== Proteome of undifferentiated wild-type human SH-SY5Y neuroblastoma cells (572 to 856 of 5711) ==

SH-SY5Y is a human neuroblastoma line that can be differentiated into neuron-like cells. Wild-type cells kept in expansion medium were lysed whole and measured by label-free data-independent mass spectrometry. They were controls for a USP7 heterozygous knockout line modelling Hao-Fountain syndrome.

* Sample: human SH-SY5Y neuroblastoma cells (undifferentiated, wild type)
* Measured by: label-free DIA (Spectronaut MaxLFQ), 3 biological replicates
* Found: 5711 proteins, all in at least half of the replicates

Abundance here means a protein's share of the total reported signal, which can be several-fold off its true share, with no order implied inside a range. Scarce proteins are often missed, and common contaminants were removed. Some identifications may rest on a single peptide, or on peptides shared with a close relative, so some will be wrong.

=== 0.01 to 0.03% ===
* ABCF1
* ACIN1
* ACTL6A
* ADSS2
* AK2
* AKR1A1
* ALDH7A1
* ANP32E
* APEH
* APMAP
* ARCN1
* ARF4
* ARL3
* ARPC3
* ASNS
* ATAD3A
* ATP5F1C
* ATP5MG
* ATP5PB
* ATP5PD
* ATP6V1A
* B4DLN1 readthrough, cDNA FLJ60124, highly similar to Mitochondrial dicarboxylate carrier
* BAZ1B
* BCAP31
* BUB3
* BZW1
* CACNA2D1
* CAPZA1
* CARHSP1
* CBR1
* CBS
* CBX5
* CDC5L
* CDH2
* CDK6
* CHCHD3
* CHTF18
* CLIC4
* CLTA
* CNN3
* COPB2
* COPG1
* COPS4
* COX5A
* CRIP2
* CRKL
* CRYZ
* CSDE1
* CSNK2A1
* CSTB
* CTNND1
* CTPS1
* CTSB
* CYCS
* CYFIP1
* CYRIB
* DBI
* DBNL
* DCTN1
* DDOST
* DDX42
* DDX46
* DDX6
* DEK
* DHX30
* DKC1
* DLAT
* DLG1
* DLST
* DNAJA2
* DPP3
* DUT
* DYNC1I2
* ECHS1
* ECPAS
* EIF1
* EIF2A
* EIF2S2
* EIF2S3
* EIF3D
* EIF3F
* EIF3I
* EIF4B
* EIF4G2
* EIF5B
* EIF6
* ELAVL4
* ELOB
* EML4
* ENAH
* ENO2
* ERP44
* ESD
* ESYT1
* ETF1
* ETFB
* EWSR1
* FARSB
* FBL
* FDPS
* FHL1
* FTSJ3
* FUBP3
* FXR1
* G3BP1
* G3BP2
* GET3
* GFM1
* GLOD4
* GLRX3
* GLUD1
* GNAS
* GNG8
* GSPT1
* GTPBP4
* H1-0
* H1-10
* HCFC1
* HDAC2
* HINT1
* HK1
* HMGA1
* HMGN1
* HNRNPUL1
* HP1BP3
* HUWE1
* JPT2
* KCTD12
* KIF5C
* LAP3
* LMAN1
* LMAN2
* LTA4H
* LUC7L2
* MAGED2
* MAPRE1
* MARCKSL1
* MAT2B
* ME2
* MSH6
* MSI2
* MTA2
* MYBBP1A
* NAA15
* NAMPT
* NCBP1
* NCKAP1
* NDUFS1
* NNT
* NOLC1
* NSFL1C
* NSUN2
* NUDT21
* NUDT5
* NUP155
* NUP205
* NUP210
* NUP98
* NUTF2
* OAT
* OTUB1
* PABPC4
* PAFAH1B1
* PAFAH1B2
* PAFAH1B3
* PDCD5
* PDHB
* PDS5B
* PEA15
* PFDN2
* PFDN6
* PFN2
* PITPNB
* PLD3
* PLIN3
* PLS3
* PNN
* PPA2
* PPP2CA
* PPP3CA
* PREP
* PRPF3
* PRPF6
* PSMA1
* PSMA3
* PSMA4
* PSMA5
* PSMB6
* PSMC4
* PSMD12
* PSMD6
* PSMD7
* PSMD8
* PSME3
* PTGES3
* PTK7
* RAB11FIP1
* RAB14
* RAB2A
* RAC3
* RAD50
* RBM12
* RBM39
* RBM4
* RCC1
* RCN2
* RECQL
* RNH1
* RNPEP
* RPL10
* RPL18A
* RPL21
* RPL30
* RPL35
* RPL36
* RPL36A
* RPS23
* RPS27
* RPS5
* RSL1D1
* RTL1
* RTRAF
* S100A10
* SAFB
* SAR1A
* SARNP
* SARS1
* SCARB2
* SEC23B
* SEC31A
* SFXN1
* SKP1
* SLC25A3
* SLC25A6
* SMARCA1
* SMC4
* SMCHD1
* SNRPA
* SNRPA1
* SNRPD3
* SNRPE
* SNRPGP15/SNRPG
* SON
* SORD
* SRP68
* SRP9
* SRRM2
* SRSF6
* SRSF9
* STAT1
* STOML2
* STT3A
* TARDBP
* TCERG1
* TFG
* TFRC
* TLN2
* TMED10
* TMOD1
* TMX1
* TP53BP1
* TPD52L2
* TPM2
* TPP2
* TRMT10C
* TSN
* TUBB2B
* TWF2
* TXNDC12
* TXNDC17
* TXNL1
* UBA6
* UBAP2L
* UBE2L3
* UBQLN1
* UBTF
* UPF1
* USO1
* VAPA
* VPS26A
* WARS1
* WDR12
* XRN2
* YKT6
* ZYX